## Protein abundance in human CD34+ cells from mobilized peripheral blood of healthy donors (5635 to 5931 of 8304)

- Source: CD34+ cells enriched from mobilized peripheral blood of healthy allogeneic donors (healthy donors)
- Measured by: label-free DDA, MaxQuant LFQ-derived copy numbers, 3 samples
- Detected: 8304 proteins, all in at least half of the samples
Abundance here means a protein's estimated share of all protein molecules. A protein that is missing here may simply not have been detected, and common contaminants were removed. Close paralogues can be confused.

5635. CYP7B1 (Cytochrome P450 7B1) [O75881]: 0.25 ppm
5636. FBXL20 (F-box/LRR-repeat protein 20) [Q96IG2]: 0.25 ppm
5637. PLPP6 (Polyisoprenoid diphosphate/phosphate phosphohydrolase PLPP6) [Q8IY26]: 0.25 ppm, found in 2 of 3
5638. ARHGAP35 (Rho GTPase-activating protein 35) [Q9NRY4]: 0.25 ppm
5639. STK11 (Serine/threonine-protein kinase STK11) [Q15831]: 0.25 ppm
5640. BBX (HMG box transcription factor BBX) [Q8WY36]: 0.25 ppm
5641. CLCN7 (H(+)/Cl(-) exchange transporter 7) [P51798]: 0.25 ppm
5642. DUSP15 (Dual specificity protein phosphatase 15) [Q9H1R2]: 0.25 ppm
5643. LIPT2 (Octanoyl-[acyl-carrier-protein]:protein N-octanoyltransferase LIPT2, mitochondrial) [A6NK58]: 0.25 ppm
5644. TEFM (Transcription elongation factor, mitochondrial) [Q96QE5]: 0.25 ppm
5645. BAZ2A (Bromodomain adjacent to zinc finger domain protein 2A) [Q9UIF9]: 0.25 ppm
5646. DHPS (Deoxyhypusine synthase) [P49366]: 0.25 ppm
5647. CNOT4 (CCR4-NOT transcription complex subunit 4) [O95628]: 0.25 ppm
5648. KLF13 (Krueppel-like factor 13) [Q9Y2Y9]: 0.25 ppm
5649. ZFYVE1 (Zinc finger FYVE domain-containing protein 1) [Q9HBF4]: 0.25 ppm
5650. TMEM161A (Transmembrane protein 161A) [Q9NX61]: 0.25 ppm
5651. CACTIN (Splicing factor Cactin) [Q8WUQ7]: 0.25 ppm
5652. TIPIN (TIMELESS-interacting protein) [Q9BVW5]: 0.25 ppm
5653. ERBIN (Erbin) [Q96RT1]: 0.25 ppm
5654. TFPT (TCF3 fusion partner) [P0C1Z6]: 0.25 ppm
5655. VPS50 (Syndetin) [Q96JG6]: 0.25 ppm
5656. PAN2 (PAN2-PAN3 deadenylation complex catalytic subunit PAN2) [Q504Q3]: 0.25 ppm
5657. CENPH (Centromere protein H) [Q9H3R5]: 0.25 ppm
5658. ANKZF1 (tRNA endonuclease ANKZF1) [Q9H8Y5]: 0.25 ppm
5659. UTP25 (U3 small nucleolar RNA-associated protein 25 homolog) [Q68CQ4]: 0.25 ppm
5660. APOA4 (Apolipoprotein A-IV) [P06727]: 0.25 ppm
5661. C22orf39 (Synaptic plasticity regulator PANTS) [Q6P5X5]: 0.25 ppm
5662. KXD1 (KxDL motif-containing protein 1) [Q9BQD3]: 0.25 ppm, found in 2 of 3
5663. HPR (Haptoglobin-related protein) [P00739]: 0.25 ppm
5664. CEP57 (Centrosomal protein of 57 kDa) [Q86XR8]: 0.25 ppm
5665. MAN1B1 (Endoplasmic reticulum mannosyl-oligosaccharide 1,2-alpha-mannosidase) [Q9UKM7]: 0.25 ppm
5666. RNF138 (E3 ubiquitin-protein ligase RNF138) [Q8WVD3]: 0.25 ppm
5667. SNRNP48 (U11/U12 small nuclear ribonucleoprotein 48 kDa protein) [Q6IEG0]: 0.25 ppm
5668. DICER1 (Endoribonuclease Dicer) [Q9UPY3]: 0.25 ppm
5669. ZBTB14 (Zinc finger and BTB domain-containing protein 14) [O43829]: 0.25 ppm
5670. DENND1C (DENN domain-containing protein 1C) [Q8IV53]: 0.25 ppm
5671. XXYLT1 (Xyloside xylosyltransferase 1) [Q8NBI6]: 0.25 ppm
5672. ZNF414 (Zinc finger protein 414) [Q96IQ9]: 0.25 ppm
5673. RBKS (Ribokinase) [Q9H477]: 0.25 ppm
5674. SERPINC1 (Antithrombin-III) [P01008]: 0.25 ppm
5675. MED7 (Mediator of RNA polymerase II transcription subunit 7) [O43513]: 0.24 ppm
5676. KIAA2013 (Uncharacterized protein KIAA2013) [Q8IYS2]: 0.24 ppm
5677. PADI4 (Protein-arginine deiminase type-4) [Q9UM07]: 0.24 ppm
5678. POLE2 (DNA polymerase epsilon subunit 2) [P56282]: 0.24 ppm
5679. TAFAZZIN (Tafazzin) [Q16635]: 0.24 ppm
5680. CES1P1 (Putative inactive carboxylesterase 4) [Q9UKY3]: 0.24 ppm
5681. HSD17B7 (3-keto-steroid reductase/17-beta-hydroxysteroid dehydrogenase 7) [P56937]: 0.24 ppm
5682. SDCBP (Syntenin-1) [O00560]: 0.24 ppm
5683. RAB12 (Ras-related protein Rab-12) [Q6IQ22]: 0.24 ppm
5684. GET1 (Guided entry of tail-anchored proteins factor 1) [O00258]: 0.24 ppm
5685. MAFK (Transcription factor MafK) [O60675]: 0.24 ppm
5686. ARID4B (AT-rich interactive domain-containing protein 4B) [Q4LE39]: 0.24 ppm
5687. STBD1 (Starch-binding domain-containing protein 1) [O95210]: 0.24 ppm
5688. GIPC1 (PDZ domain-containing protein GIPC1) [O14908]: 0.24 ppm
5689. RRP36 (Ribosomal RNA processing protein 36 homolog) [Q96EU6]: 0.24 ppm
5690. CBFA2T2 (Protein CBFA2T2) [O43439]: 0.24 ppm
5691. ZC3H7B (Zinc finger CCCH domain-containing protein 7B) [Q9UGR2]: 0.24 ppm
5692. RPUSD4 (Pseudouridylate synthase RPUSD4, mitochondrial) [Q96CM3]: 0.24 ppm
5693. C16orf87 (UPF0547 protein C16orf87) [Q6PH81]: 0.24 ppm, found in 2 of 3
5694. CNRIP1 (CB1 cannabinoid receptor-interacting protein 1) [Q96F85]: 0.24 ppm
5695. IL1RAP (Interleukin-1 receptor accessory protein) [Q9NPH3]: 0.24 ppm
5696. UBE2B (Ubiquitin-conjugating enzyme E2 B) [P63146]: 0.24 ppm
5697. PSEN1 (Presenilin-1) [P49768]: 0.24 ppm
5698. WWOX (WW domain-containing oxidoreductase) [Q9NZC7]: 0.24 ppm
5699. GLT8D1 (Glycosyltransferase 8 domain-containing protein 1) [Q68CQ7]: 0.24 ppm
5700. TMCO6 (Transmembrane and coiled-coil domain-containing protein 6) [Q96DC7]: 0.24 ppm
5701. SELL (L-selectin) [P14151]: 0.24 ppm
5702. CTDNEP1 (CTD nuclear envelope phosphatase 1) [O95476]: 0.24 ppm
5703. SBF1 (Myotubularin-related protein 5) [O95248]: 0.24 ppm
5704. RPAIN (RPA-interacting protein) [Q86UA6]: 0.24 ppm
5705. AZGP1 (Zinc-alpha-2-glycoprotein) [P25311]: 0.24 ppm
5706. CD84 (SLAM family member 5) [Q9UIB8]: 0.24 ppm
5707. FLYWCH1 (FLYWCH-type zinc finger-containing protein 1) [Q4VC44]: 0.24 ppm
5708. RIPOR1 (Rho family-interacting cell polarization regulator 1) [Q6ZS17]: 0.24 ppm
5709. CHAF1A (Chromatin assembly factor 1 subunit A) [Q13111]: 0.24 ppm
5710. MMP9 (Matrix metalloproteinase-9) [P14780]: 0.24 ppm
5711. ANKRD13D (Ankyrin repeat domain-containing protein 13D) [Q6ZTN6]: 0.24 ppm
5712. PRKAR1B (cAMP-dependent protein kinase type I-beta regulatory subunit) [P31321]: 0.24 ppm
5713. EMC10 (ER membrane protein complex subunit 10) [Q5UCC4]: 0.24 ppm
5714. ASB3 (Ankyrin repeat and SOCS box protein 3) [Q9Y575]: 0.24 ppm
5715. CNN1 (Calponin-1) [P51911]: 0.24 ppm
5716. PHRF1 (PHD and RING finger domain-containing protein 1) [Q9P1Y6]: 0.24 ppm
5717. FNDC3A (Fibronectin type-III domain-containing protein 3A) [Q9Y2H6]: 0.24 ppm
5718. DPH2 (2-(3-amino-3-carboxypropyl)histidine synthase subunit 2) [Q9BQC3]: 0.24 ppm
5719. ARL15 (ADP-ribosylation factor-like protein 15) [Q9NXU5]: 0.23 ppm
5720. MYO5A (Unconventional myosin-Va) [Q9Y4I1]: 0.23 ppm
5721. TDRKH (Tudor and KH domain-containing protein) [Q9Y2W6]: 0.23 ppm
5722. ROGDI (Protein rogdi homolog) [Q9GZN7]: 0.23 ppm
5723. ABCB8 (Mitochondrial potassium channel ATP-binding subunit) [Q9NUT2]: 0.23 ppm
5724. FAM204A (Protein FAM204A) [Q9H8W3]: 0.23 ppm
5725. CNOT8 (CCR4-NOT transcription complex subunit 8) [Q9UFF9]: 0.23 ppm
5726. SLC27A3 (Long-chain fatty acid transport protein 3) [Q5K4L6]: 0.23 ppm
5727. CYLD (Ubiquitin carboxyl-terminal hydrolase CYLD) [Q9NQC7]: 0.23 ppm
5728. GDE1 (Glycerophosphodiester phosphodiesterase 1) [Q9NZC3]: 0.23 ppm
5729. TMEM102 (Transmembrane protein 102) [Q8N9M5]: 0.23 ppm
5730. ADAT2 (tRNA-specific adenosine deaminase 2) [Q7Z6V5]: 0.23 ppm
5731. UPP1 (Uridine phosphorylase 1) [Q16831]: 0.23 ppm
5732. MTSS1 (Protein MTSS 1) [O43312]: 0.23 ppm
5733. IFNAR1 (Interferon alpha/beta receptor 1) [P17181]: 0.23 ppm, found in 2 of 3
5734. ELOVL1 (Very long chain fatty acid elongase 1) [Q9BW60]: 0.23 ppm
5735. KIF15 (Kinesin-like protein KIF15) [Q9NS87]: 0.23 ppm
5736. LRRC14 (Leucine-rich repeat-containing protein 14) [Q15048]: 0.23 ppm
5737. ZNF280C (Zinc finger protein 280C) [Q8ND82]: 0.23 ppm
5738. PWWP3A (PWWP domain-containing DNA repair factor 3A) [Q2TAK8]: 0.23 ppm
5739. UBASH3A (Ubiquitin-associated and SH3 domain-containing protein A) [P57075]: 0.23 ppm
5740. SMG9 (Nonsense-mediated mRNA decay factor SMG9) [Q9H0W8]: 0.23 ppm
5741. SLC35E1 (Solute carrier family 35 member E1) [Q96K37]: 0.23 ppm
5742. ZNF281 (Zinc finger protein 281) [Q9Y2X9]: 0.23 ppm
5743. PLOD1 (Procollagen-lysine,2-oxoglutarate 5-dioxygenase 1) [Q02809]: 0.23 ppm
5744. AKAP1 (A-kinase anchor protein 1, mitochondrial) [Q92667]: 0.23 ppm
5745. PCGF1 (Polycomb group RING finger protein 1) [Q9BSM1]: 0.23 ppm, found in 2 of 3
5746. RASA3 (Ras GTPase-activating protein 3) [Q14644]: 0.23 ppm
5747. CARMIL1 (F-actin-uncapping protein LRRC16A) [Q5VZK9]: 0.23 ppm
5748. GDAP2 (Ganglioside-induced differentiation-associated protein 2) [Q9NXN4]: 0.23 ppm
5749. HELZ (Probable helicase with zinc finger domain) [P42694]: 0.23 ppm
5750. TMEM177 (Transmembrane protein 177) [Q53S58]: 0.23 ppm
5751. DNAJB4 (DnaJ homolog subfamily B member 4) [Q9UDY4]: 0.23 ppm
5752. PMS1 (PMS1 protein homolog 1) [P54277]: 0.23 ppm
5753. TLE4 (Transducin-like enhancer protein 4) [Q04727]: 0.23 ppm
5754. RPAP2 (Putative RNA polymerase II subunit B1 CTD phosphatase RPAP2) [Q8IXW5]: 0.23 ppm
5755. MSL3 (MSL complex subunit 3) [Q8N5Y2]: 0.23 ppm
5756. RHBDD2 (Rhomboid domain-containing protein 2) [Q6NTF9]: 0.23 ppm
5757. TAF9B (Transcription initiation factor TFIID subunit 9B) [Q9HBM6]: 0.23 ppm
5758. ALKBH2 (DNA oxidative demethylase ALKBH2) [Q6NS38]: 0.23 ppm
5759. ZMIZ2 (Zinc finger MIZ domain-containing protein 2) [Q8NF64]: 0.23 ppm
5760. OGFOD2 (2-oxoglutarate and iron-dependent oxygenase domain-containing protein 2) [Q6N063]: 0.23 ppm
5761. ADGRE2 (Adhesion G protein-coupled receptor E2) [Q9UHX3]: 0.23 ppm
5762. TTI2 (TELO2-interacting protein 2) [Q6NXR4]: 0.23 ppm
5763. RAD51C (DNA repair protein RAD51 homolog 3) [O43502]: 0.23 ppm
5764. ACBD5 (Acyl-CoA-binding domain-containing protein 5) [Q5T8D3]: 0.23 ppm
5765. MICU1 (Calcium uptake protein 1, mitochondrial) [Q9BPX6]: 0.23 ppm
5766. CTNNBIP1 (Beta-catenin-interacting protein 1) [Q9NSA3]: 0.23 ppm
5767. ELF2 (ETS-related transcription factor Elf-2) [Q15723]: 0.23 ppm
5768. BAG3 (BAG family molecular chaperone regulator 3) [O95817]: 0.23 ppm
5769. ATP6V0A2 (V-type proton ATPase 116 kDa subunit a 2) [Q9Y487]: 0.23 ppm
5770. IP6K1 (Inositol hexakisphosphate kinase 1) [Q92551]: 0.23 ppm
5771. NSD2 (Histone-lysine N-methyltransferase NSD2) [O96028]: 0.23 ppm
5772. KANSL2 (KAT8 regulatory NSL complex subunit 2) [Q9H9L4]: 0.23 ppm
5773. S100A13 (Protein S100-A13) [Q99584]: 0.22 ppm, found in 2 of 3
5774. ZNF672 (Zinc finger protein 672) [Q499Z4]: 0.22 ppm
5775. XAF1 (XIAP-associated factor 1) [Q6GPH4]: 0.22 ppm
5776. RUFY3 (Protein RUFY3) [Q7L099]: 0.22 ppm
5777. USP22 (Ubiquitin carboxyl-terminal hydrolase 22) [Q9UPT9]: 0.22 ppm
5778. COX16 (Cytochrome c oxidase assembly protein COX16 homolog, mitochondrial) [Q9P0S2]: 0.22 ppm
5779. TMEM175 (Endosomal/lysosomal proton channel TMEM175) [Q9BSA9]: 0.22 ppm
5780. FAAH (Fatty-acid amide hydrolase 1) [O00519]: 0.22 ppm
5781. UGGT2 (UDP-glucose:glycoprotein glucosyltransferase 2) [Q9NYU1]: 0.22 ppm
5782. PAPSS2 (Bifunctional 3'-phosphoadenosine 5'-phosphosulfate synthase 2) [O95340]: 0.22 ppm
5783. TAB2 (TGF-beta-activated kinase 1 and MAP3K7-binding protein 2) [Q9NYJ8]: 0.22 ppm
5784. CEP135 (Centrosomal protein of 135 kDa) [Q66GS9]: 0.22 ppm
5785. PPP2R2D (Serine/threonine-protein phosphatase 2A 55 kDa regulatory subunit B delta isoform) [Q66LE6]: 0.22 ppm
5786. ARID3A (AT-rich interactive domain-containing protein 3A) [Q99856]: 0.22 ppm
5787. ZNF280D (Zinc finger protein 280D) [Q6N043]: 0.22 ppm
5788. PIAS1 (E3 SUMO-protein ligase PIAS1) [O75925]: 0.22 ppm
5789. FBXL12 (F-box/LRR-repeat protein 12) [Q9NXK8]: 0.22 ppm
5790. NCAPD3 (Condensin-2 complex subunit D3) [P42695]: 0.22 ppm
5791. SLC39A7 (Zinc transporter SLC39A7) [Q92504]: 0.22 ppm
5792. R3HCC1 (R3H and coiled-coil domain-containing protein 1) [Q9Y3T6]: 0.22 ppm
5793. SLC38A10 (Solute carrier family 38 member 10) [Q9HBR0]: 0.22 ppm
5794. FASTKD5 (FAST kinase domain-containing protein 5, mitochondrial) [Q7L8L6]: 0.22 ppm
5795. MARS2 (Methionine--tRNA ligase, mitochondrial) [Q96GW9]: 0.22 ppm
5796. IRF2 (Interferon regulatory factor 2) [P14316]: 0.22 ppm
5797. NANP (N-acylneuraminate-9-phosphatase) [Q8TBE9]: 0.22 ppm
5798. RHOF (Rho-related GTP-binding protein RhoF) [Q9HBH0]: 0.22 ppm
5799. SRD5A3 (Polyprenal reductase) [Q9H8P0]: 0.22 ppm
5800. CIP2A (Protein CIP2A) [Q8TCG1]: 0.22 ppm
5801. C16orf86 (Uncharacterized protein C16orf86) [Q6ZW13]: 0.22 ppm
5802. NOM1 (Nucleolar MIF4G domain-containing protein 1) [Q5C9Z4]: 0.22 ppm
5803. APC2 (Adenomatous polyposis coli protein 2) [O95996]: 0.22 ppm, found in 2 of 3
5804. DENND11 (DENN domain-containing protein 11) [A4D1U4]: 0.22 ppm
5805. HSP90AA2P (Heat shock protein HSP 90-alpha A2) [Q14568]: 0.22 ppm, found in 2 of 3
5806. CHST12 (Carbohydrate sulfotransferase 12) [Q9NRB3]: 0.22 ppm
5807. SCYL3 (Protein-associating with the carboxyl-terminal domain of ezrin) [Q8IZE3]: 0.22 ppm
5808. ABCC4 (ATP-binding cassette sub-family C member 4) [O15439]: 0.22 ppm
5809. SDHAF2 (Succinate dehydrogenase assembly factor 2, mitochondrial) [Q9NX18]: 0.22 ppm
5810. RNF14 (E3 ubiquitin-protein ligase RNF14) [Q9UBS8]: 0.22 ppm
5811. CENPQ (Centromere protein Q) [Q7L2Z9]: 0.22 ppm
5812. FAM76A (Protein FAM76A) [Q8TAV0]: 0.22 ppm
5813. CTU1 (Cytoplasmic tRNA 2-thiolation protein 1) [Q7Z7A3]: 0.22 ppm
5814. PANK2 (Pantothenate kinase 2, mitochondrial) [Q9BZ23]: 0.22 ppm
5815. CCDC174 (Coiled-coil domain-containing protein 174) [Q6PII3]: 0.22 ppm
5816. ZNF268 (Zinc finger protein 268) [Q14587]: 0.22 ppm
5817. SLC44A1 (Choline transporter-like protein 1) [Q8WWI5]: 0.22 ppm
5818. MEF2C (Myocyte-specific enhancer factor 2C) [Q06413]: 0.22 ppm
5819. MYO18B (Unconventional myosin-XVIIIb) [Q8IUG5]: 0.22 ppm, found in 2 of 3
5820. DENND3 (DENN domain-containing protein 3) [A2RUS2]: 0.22 ppm
5821. EMSY (BRCA2-interacting transcriptional repressor EMSY) [Q7Z589]: 0.22 ppm
5822. BIRC6 (Dual E2 ubiquitin-conjugating enzyme/E3 ubiquitin-protein ligase BIRC6) [Q9NR09]: 0.22 ppm
5823. CDK19 (Cyclin-dependent kinase 19) [Q9BWU1]: 0.21 ppm
5824. NSUN6 (tRNA (cytosine(72)-C(5))-methyltransferase NSUN6) [Q8TEA1]: 0.21 ppm
5825. CTU2 (Cytoplasmic tRNA 2-thiolation protein 2) [Q2VPK5]: 0.21 ppm
5826. SORT1 (Sortilin) [Q99523]: 0.21 ppm
5827. PAK4 (Serine/threonine-protein kinase PAK 4) [O96013]: 0.21 ppm
5828. LYRM1 (LYR motif-containing protein 1) [O43325]: 0.21 ppm
5829. TBC1D4 (TBC1 domain family member 4) [O60343]: 0.21 ppm
5830. CPD (Carboxypeptidase D) [O75976]: 0.21 ppm
5831. VMA12 (Vacuolar ATPase assembly protein VMA12) [Q8N511]: 0.21 ppm
5832. PHC3 (Polyhomeotic-like protein 3) [Q8NDX5]: 0.21 ppm
5833. CPQ (Carboxypeptidase Q) [Q9Y646]: 0.21 ppm
5834. SENP7 (Sentrin-specific protease 7) [Q9BQF6]: 0.21 ppm
5835. SPPL2B (Signal peptide peptidase-like 2B) [Q8TCT7]: 0.21 ppm
5836. SUMF1 (Formylglycine-generating enzyme) [Q8NBK3]: 0.21 ppm
5837. PDCD7 (Programmed cell death protein 7) [Q8N8D1]: 0.21 ppm
5838. CERS6 (Ceramide synthase 6) [Q6ZMG9]: 0.21 ppm
5839. CEP128 (Centrosomal protein of 128 kDa) [Q6ZU80]: 0.21 ppm
5840. NOA1 (Nitric oxide-associated protein 1) [Q8NC60]: 0.21 ppm
5841. MTERF4 (Transcription termination factor 4, mitochondrial) [Q7Z6M4]: 0.21 ppm
5842. TCEANC2 (Transcription elongation factor A N-terminal and central domain-containing protein 2) [Q96MN5]: 0.21 ppm
5843. RAPH1 (Ras-associated and pleckstrin homology domains-containing protein 1) [Q70E73]: 0.21 ppm
5844. MON2 (Protein MON2 homolog) [Q7Z3U7]: 0.21 ppm
5845. PKN2 (Serine/threonine-protein kinase N2) [Q16513]: 0.21 ppm
5846. C1orf122 (Uncharacterized protein C1orf122) [Q6ZSJ8]: 0.21 ppm
5847. GPR107 (Protein GPR107) [Q5VW38]: 0.21 ppm
5848. RICTOR (Rapamycin-insensitive companion of mTOR) [Q6R327]: 0.21 ppm
5849. SYNE1 (Nesprin-1) [Q8NF91]: 0.21 ppm
5850. MTMR3 (Phosphatidylinositol-3,5-bisphosphate 3-phosphatase MTMR3) [Q13615]: 0.21 ppm
5851. NDRG2 (Protein NDRG2) [Q9UN36]: 0.21 ppm
5852. CRHBP (Corticotropin-releasing factor-binding protein) [P24387]: 0.21 ppm, found in 2 of 3
5853. GP9 (Platelet glycoprotein IX) [P14770]: 0.21 ppm
5854. INTS6L (Integrator complex subunit 6-like) [Q5JSJ4]: 0.21 ppm
5855. PCMTD1 (Protein-L-isoaspartate O-methyltransferase domain-containing protein 1) [Q96MG8]: 0.21 ppm
5856. EXOC6B (Exocyst complex component 6B) [Q9Y2D4]: 0.21 ppm
5857. OGDHL (2-oxoglutarate dehydrogenase-like, mitochondrial) [Q9ULD0]: 0.21 ppm
5858. A2M (Alpha-2-macroglobulin) [P01023]: 0.21 ppm
5859. DTD2 (D-aminoacyl-tRNA deacylase 2) [Q96FN9]: 0.21 ppm
5860. TMEM126B (Complex I assembly factor TMEM126B, mitochondrial) [Q8IUX1]: 0.21 ppm
5861. AMBP (Protein AMBP) [P02760]: 0.21 ppm
5862. NCF1 (Neutrophil cytosol factor 1) [P14598]: 0.21 ppm
5863. STXBP5 (Syntaxin-binding protein 5) [Q5T5C0]: 0.21 ppm
5864. TMEM184C (Transmembrane protein 184C) [Q9NVA4]: 0.21 ppm
5865. HIP1R (Huntingtin-interacting protein 1-related protein) [O75146]: 0.21 ppm
5866. MAN2A1 (Alpha-mannosidase 2) [Q16706]: 0.21 ppm
5867. ZFYVE21 (Zinc finger FYVE domain-containing protein 21) [Q9BQ24]: 0.21 ppm
5868. TYMS (Thymidylate synthase) [P04818]: 0.21 ppm
5869. TNKS1BP1 (182 kDa tankyrase-1-binding protein) [Q9C0C2]: 0.21 ppm
5870. HBG2 (Hemoglobin subunit gamma-2) [P69892]: 0.21 ppm, found in 2 of 3
5871. DGCR8 (Microprocessor complex subunit DGCR8) [Q8WYQ5]: 0.21 ppm
5872. SP140L (Nuclear body protein SP140-like protein) [Q9H930]: 0.21 ppm
5873. NFIX (Nuclear factor 1 X-type) [Q14938]: 0.21 ppm
5874. ACD (Adrenocortical dysplasia protein homolog) [Q96AP0]: 0.21 ppm
5875. RREB1 (Ras-responsive element-binding protein 1) [Q92766]: 0.21 ppm
5876. ITGA9 (Integrin alpha-9) [Q13797]: 0.21 ppm
5877. MBP (Myelin basic protein) [P02686]: 0.21 ppm
5878. TRIP11 (Thyroid receptor-interacting protein 11) [Q15643]: 0.21 ppm
5879. ERAL1 (GTPase Era, mitochondrial) [O75616]: 0.21 ppm
5880. RMI2 (RecQ-mediated genome instability protein 2) [Q96E14]: 0.2 ppm, found in 2 of 3
5881. SPIRE1 (Protein spire homolog 1) [Q08AE8]: 0.2 ppm, found in 2 of 3
5882. FOXJ3 (Forkhead box protein J3) [Q9UPW0]: 0.2 ppm
5883. ATG13 (Autophagy-related protein 13) [O75143]: 0.2 ppm
5884. TUBAL3 (Tubulin alpha chain-like 3) [A6NHL2]: 0.2 ppm
5885. P0DOX2 (Immunoglobulin alpha-2 heavy chain): 0.2 ppm
5886. JUNB (Transcription factor JunB) [P17275]: 0.2 ppm
5887. NFRKB (Nuclear factor related to kappa-B-binding protein) [Q6P4R8]: 0.2 ppm
5888. USP34 (Ubiquitin carboxyl-terminal hydrolase 34) [Q70CQ2]: 0.2 ppm
5889. CD180 (CD180 antigen) [Q99467]: 0.2 ppm
5890. GRN (Progranulin) [P28799]: 0.2 ppm
5891. YOD1 (Ubiquitin thioesterase OTU1) [Q5VVQ6]: 0.2 ppm
5892. SCD5 (Stearoyl-CoA desaturase 5) [Q86SK9]: 0.2 ppm
5893. ARMCX2 (Armadillo repeat-containing X-linked protein 2) [Q7L311]: 0.2 ppm
5894. CEBPA (CCAAT/enhancer-binding protein alpha) [P49715]: 0.2 ppm
5895. CCDC61 (Centrosomal protein CCDC61) [Q9Y6R9]: 0.2 ppm
5896. LINC00869 (Putative uncharacterized protein encoded by LINC00869) [P0C866]: 0.2 ppm
5897. ATAD2 (ATPase family AAA domain-containing protein 2) [Q6PL18]: 0.2 ppm
5898. ABI3 (ABI gene family member 3) [Q9P2A4]: 0.2 ppm
5899. SIK3 (Serine/threonine-protein kinase SIK3) [Q9Y2K2]: 0.2 ppm
5900. DENND1A (DENN domain-containing protein 1A) [Q8TEH3]: 0.2 ppm
5901. INPP5K (Inositol polyphosphate 5-phosphatase K) [Q9BT40]: 0.2 ppm
5902. RRAGA (Ras-related GTP-binding protein A) [Q7L523]: 0.2 ppm
5903. CLK3 (Dual specificity protein kinase CLK3) [P49761]: 0.2 ppm
5904. LRRC42 (Leucine-rich repeat-containing protein 42) [Q9Y546]: 0.2 ppm
5905. C4BPA (C4b-binding protein alpha chain) [P04003]: 0.2 ppm
5906. CRTC3 (CREB-regulated transcription coactivator 3) [Q6UUV7]: 0.2 ppm
5907. SIRT1 (NAD-dependent protein deacetylase sirtuin-1) [Q96EB6]: 0.2 ppm
5908. TRMT44 (Probable tRNA (uracil-O(2)-)-methyltransferase) [Q8IYL2]: 0.2 ppm
5909. BSDC1 (BSD domain-containing protein 1) [Q9NW68]: 0.2 ppm
5910. KYAT1 (Kynurenine--oxoglutarate transaminase 1) [Q16773]: 0.2 ppm
5911. PIP4P2 (Type 2 phosphatidylinositol 4,5-bisphosphate 4-phosphatase) [Q8N4L2]: 0.2 ppm
5912. TRIM13 (E3 ubiquitin-protein ligase TRIM13) [O60858]: 0.2 ppm
5913. YTHDC2 (3'-5' RNA helicase YTHDC2) [Q9H6S0]: 0.2 ppm
5914. CCR2 (C-C chemokine receptor type 2) [P41597]: 0.2 ppm, found in 2 of 3
5915. SLC7A6OS (Probable RNA polymerase II nuclear localization protein SLC7A6OS) [Q96CW6]: 0.2 ppm
5916. KRIT1 (Krev interaction trapped protein 1) [O00522]: 0.2 ppm
5917. SYVN1 (E3 ubiquitin-protein ligase synoviolin) [Q86TM6]: 0.2 ppm
5918. TENT2 (Poly(A) RNA polymerase GLD2) [Q6PIY7]: 0.2 ppm
5919. TCF3 (Transcription factor E2-alpha) [P15923]: 0.2 ppm
5920. IKZF2 (Zinc finger protein Helios) [Q9UKS7]: 0.2 ppm
5921. WDR45 (WD repeat domain phosphoinositide-interacting protein 4) [Q9Y484]: 0.2 ppm
5922. ZNF425 (Zinc finger protein 425) [Q6IV72]: 0.19 ppm, found in 2 of 3
5923. ADGB (Androglobin) [Q8N7X0]: 0.19 ppm
5924. NOL4L (Nucleolar protein 4-like) [Q96MY1]: 0.19 ppm
5925. ZNF581 (Zinc finger protein 581) [Q9P0T4]: 0.19 ppm
5926. KLF3 (Krueppel-like factor 3) [P57682]: 0.19 ppm
5927. OCLN (Occludin) [Q16625]: 0.19 ppm
5928. ZBTB2 (Zinc finger and BTB domain-containing protein 2) [Q8N680]: 0.19 ppm
5929. FBXL8 (F-box/LRR-repeat protein 8) [Q96CD0]: 0.19 ppm
5930. STARD10 (START domain-containing protein 10) [Q9Y365]: 0.19 ppm
5931. THADA (tRNA (32-2'-O)-methyltransferase regulator THADA) [Q6YHU6]: 0.19 ppm